== H2AC18 – Histone H2A type 2-A in Homo sapiens ==

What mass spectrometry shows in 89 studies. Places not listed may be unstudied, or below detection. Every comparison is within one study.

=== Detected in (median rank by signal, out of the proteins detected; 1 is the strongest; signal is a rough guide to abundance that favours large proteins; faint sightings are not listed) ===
  OVCAR-8 cells	#1 of 6000 (1 study)
  oral squamous cell carcinoma	#1 of 4600 (1 study)
  BE(2)-C cells	#1 of 3500 (1 study)
  KM12 cells	#3 of 6700 (1 study)
  colon cancer cells	#5 of 6100 (1 study)
  brainstem organoids	#5 of 3000 (1 study)
  NBL-S cells	#9 of 3900 (1 study)
  iPSC-derived cardiac cells	#13 of 6800 (1 study)
  SK-MEL-28 cells	#9 of 3100 (1 study)
  H441 cells	#12 of 5500 (2 studies, 3 to 22)
  induced neurons	#17 of 7600 (3 studies, 5 to 1800)
  LP-1 cells	#31 of 8100 (1 study)
  NLF cells	#22 of 3600 (1 study)
  OPM-2 cells	#34 of 8100 (1 study)
  sonicate fluid	#28 of 2700 (1 study)
  A549 cells (Homo sapiens with Human adenovirus C serotype 5)	#58 of 5600 (1 study)
  MSTO-211H spheroids	#24 of 360 (1 study)
  diffuse intrinsic pontine glioma cells	#66 of 2600 (1 study)
  ACH-3P cells	#72 of 2600 (1 study)
  iPSC-derived podocytes	#98 of 3400 (1 study)
  coronary artery smooth muscle cells	#120 of 3800 (1 study)
  buccal epithelial cells	#51 of 440 (1 study)
  bone marrow mesenchymal stem cells	#150 of 4000 (1 study)
  MEL202 R625G-DEG cells	#240 of 7900 (1 study)
  AMO-1 cells	#170 of 3900 (2 studies, 32 to 320)
  craniopharyngioma	#230 of 5300 (1 study)
  hair shaft	#68 of 440 (1 study)
  glioma stem cells	#300 of 7000 (1 study)
  bile duct	#190 of 2800 (2 studies, 16 to 360)
  Capan-2 cells	#280 of 4900 (1 study)
  HPNE cells	#280 of 4900 (1 study)
  MCF7-TR cells	#160 of 1300 (1 study)
  neural retina	#140 of 810 (1 study)
  SeAx cells	#470 of 3500 (1 study)
  olfactory neuroepithelial cells	#570 of 2900 (1 study)
  exocrine pancreas parenchyma	#540 of 2500 (1 study)
  RPE-1 cells	#370 of 900 (2 studies, 57 to 680)
  OSU-CLL cells	#440 of 840 (1 study)
  HFFF-TERT fibroblasts (Homo sapiens with human cytomegalovirus)	#1200 of 5800 (1 study)
  LNCaP-abl cells	#730 of 1900 (1 study)
  ARPE-19 cells	#1500 of 6600 (2 studies, 690 to 2400)
  cervical squamous cell carcinoma cells	#1900 of 6300 (1 study)
  LM2 cells	#2000 of 7400 (1 study)
  prostate tumor xenograft	#930 of 1500 (1 study)
  lymphoblastoid cells	#1300 of 2700 (1 study)
  HaCaT cells (Homo sapiens with Human alphaherpesvirus 1)	#2000 of 6600 (1 study)
  BT-549 cells	#1700 of 4800 (1 study)
  fibroblasts (Homo sapiens with human cytomegalovirus)	#2100 of 6600 (1 study)
  HaCaT cells	#2200 of 6600 (1 study)
  HT-1080 cells	#2700 of 8500 (2 studies, 1100 to 4300)
  Calu-3 cells (Homo sapiens with Severe acute respiratory syndrome coronavirus 2)	#2900 of 7400 (1 study)
  BT-474 cells	#2900 of 7300 (2 studies, 1900 to 3900)
  bronchial epithelial cells	#2100 of 3700 (1 study)
  low-grade serous ovarian carcinoma cell lines	#2700 of 5500 (1 study)
  Caco-2 cells (Homo sapiens with Severe acute respiratory syndrome coronavirus 2)	#2700 of 5200 (1 study)
  iPS cells	#3100 of 6600 (2 studies, 380 to 5800)
  HFFF-TERT fibroblasts (Homo sapiens with Human betaherpesvirus 5)	#3500 of 7000 (2 studies, 2700 to 4400)
  A673 cells	#3700 of 6300 (1 study)
  fibroblasts (Homo sapiens with Human betaherpesvirus 5)	#4000 of 6900 (1 study)
  fibroblasts	#4100 of 6800 (1 study)
  placenta barrier model	#5000 of 7200 (1 study)

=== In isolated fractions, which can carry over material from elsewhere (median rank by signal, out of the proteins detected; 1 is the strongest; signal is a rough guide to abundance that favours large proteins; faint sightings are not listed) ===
  SU-DHL-5 cells, chromatin	#4 of 3400 (1 study)
  coronary artery endothelial cells, nucleus	#3 of 1200 (1 study)
  LNCaP cells, extracellular vesicles	#6 of 3800 (1 study)
  fetal cortex cerebroids, soluble ECM fraction	#6 of 2800 (1 study)
  fetal cortex cerebroids, cellular CHAPS-soluble fraction	#6 of 2700 (1 study)
  Jurkat cells, extracellular vesicles	#7 of 3600 (1 study)
  PC-3 cells, extracellular vesicles	#29 of 3600 (1 study)
  fetal cortex cerebroids, insoluble extracellular matrix fraction	#37 of 2500 (1 study)
  subventricular zone, extracellular matrix	#34 of 700 (1 study)
  stomach, ultrafiltrate below 10 kDa	#77 of 1700 (1 study)
  pancreatic cancer cell lines, nucleus	#120 of 2800 (1 study)
  MM.1S cells, cell surface	#190 of 2900 (1 study)
  SK-BR-3 cells, membranes	#190 of 2500 (1 study)
  angular gyrus, Sarkosyl-soluble fraction	#250 of 4000 (1 study)
  frontal cortex, extracellular matrix	#120 of 900 (1 study)
  PNT2 cells, membranes	#250 of 3000 (1 study)
  UL3 cells, acid-soluble proteins	#86 of 340 (1 study)
  skin, cellular extract	#190 of 1500 (1 study)
  vascular smooth muscle cells, extracellular matrix	#110 of 480 (1 study)
  AMO-1 cells, cell surface	#310 of 3400 (1 study)
  MDA-MB-231 cells, perchloric acid-soluble fraction	#130 of 540 (1 study)
  DiFi cells, extracellular nanoparticles	#210 of 1300 (1 study)
  wound fluid, peptide fraction (<30 kDa filtrate)	#180 of 840 (1 study)
  Caco-2 cells, membranes	#580 of 2600 (1 study)

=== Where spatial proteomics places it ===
  chromatin	U2OS cells, A549 cells
  nucleus	iNeurons

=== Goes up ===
  human HEK293T cells; abasic-modified miR-34a vs negative control siRNA: 1.3x (n=5)
  human HT-1080 fibrosarcoma cells; RSL3 vs vehicle (DMSO): 1.4x (n=3)
  human HT-29 colorectal adenocarcinoma cells; 25 µM mitragynine (24 h) vs DMSO vehicle: 1.5x (n=5)
  human HT-29 colorectal adenocarcinoma cells; 50 µM mitragynine (24 h) vs DMSO vehicle: 2x (n=5)
  H9 human embryonic stem cells differentiating into induced neurons by NGN2 induction; day 8 vs day 0 of neuronal differentiation: 1.4x (n=2)
  human MOLM-14 acute myeloid leukemia cells; 100 nM crenolanib vs DMSO control: 1.5x (n=3)
  human MOLM-14 acute myeloid leukemia cells; crenolanib plus HPI-1 combination vs DMSO control: 1.4x (n=3)
  sonicate fluid from arthroplasty components removed at revision surgery from people; periprosthetic joint infection vs non-infectious arthroplasty failure: 1.5x (n=24)

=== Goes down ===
  patient-derived GNS166 glioma stem cells cultured as adherent neural stem cell cultures; 5 µM FRB44 vs untreated: 2.3x (n=4)
  patient-derived GNS166 glioma stem cells cultured as adherent neural stem cell cultures; 5 µM FRB56 vs untreated: 2.2x (n=4)
  human hiPSC-derived Ngn2-induced neurons vs human hiPSCs; Ngn2-induced neurons (18 days) vs hiPSCs: 2.3x (n=2)
  human PaTu-8902 pancreatic cancer cells; 5 uM brequinar (7 days) vs DMSO: 1.3x (n=3)
  human ReNcell neural stem cells differentiated into neurons; day 18 vs day 0 of neuronal induction, 2D culture: 1.6x (n=2)
  human ReNcell neural stem cells differentiated into neurons; day 18 vs day 0 of neuronal induction, 3D culture: 2.9x (n=2)

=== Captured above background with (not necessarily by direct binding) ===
  streptavidin pull-downs of biotinylated proteins from human MRC-5/hTERT lung fibroblasts expressing TurboID fusions; IRF9-TurboID vs TurboID-GFP, both with IFN-α2 for 20 min: quantified only in IRF9 20 min (n=3)
  streptavidin pull-downs of biotinylated proteins from human MRC-5/hTERT lung fibroblasts expressing TurboID fusions; IRF9-TurboID vs TurboID-GFP, both with IFN-α2 for 120 min: quantified only in IRF9 120 min (n=3)